## RBMXL1 – RRM domain-containing protein, Gallus gallus

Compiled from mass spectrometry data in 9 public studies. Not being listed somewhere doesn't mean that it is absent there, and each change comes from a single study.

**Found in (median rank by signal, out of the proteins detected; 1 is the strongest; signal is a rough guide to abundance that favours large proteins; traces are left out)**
- chondrogenic micromass culture  no. 190 of 5900 (1 study)
- brain  no. 240 of 6300 (1 study)
- bursa of Fabricius (Gallus gallus with Reticuloendotheliosis virus)  no. 380 of 5600 (1 study)
- midbrain  no. 510 of 5800 (1 study)
- embryonic fibroblasts  no. 440 of 2300 (1 study)
- DT40 cells  no. 670 of 4100 (1 study)
- liver  no. 1200 of 5300 (1 study)

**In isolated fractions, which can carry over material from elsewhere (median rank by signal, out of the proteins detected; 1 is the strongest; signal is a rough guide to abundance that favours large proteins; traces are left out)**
- DT40 cells, chromatin  no. 140 of 4200 (1 study)

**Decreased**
- day 15 vs day 1 of chondrogenic culture, in chondrogenic micromass cultures from chicken embryonic limb bud chondroprogenitor cells: 18× (n=3)
- day 6 vs day 1 of chondrogenic culture, in chondrogenic micromass cultures from chicken embryonic limb bud chondroprogenitor cells: 13× (n=3)

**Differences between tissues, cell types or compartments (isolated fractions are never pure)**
- migrasomes (collagen) vs cell body, in Gallus gallus embryo cells: 3.6× lower (n=3)
- migrasomes (trypsin) vs cell body, in Gallus gallus embryo cells: 3.7× lower (n=2)

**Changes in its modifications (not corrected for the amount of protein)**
- S252 phosphorylation (F1NZD3): diapause (cold storage at 16 °C for about a week) vs fresh, in chicken embryos (blastoderm): 1.5× lower (n=3)
- S252 phosphorylation (F1NZD3): 4 h incubation at 37.8 °C vs diapause, in chicken embryos (blastoderm): 1.4× higher (n=3)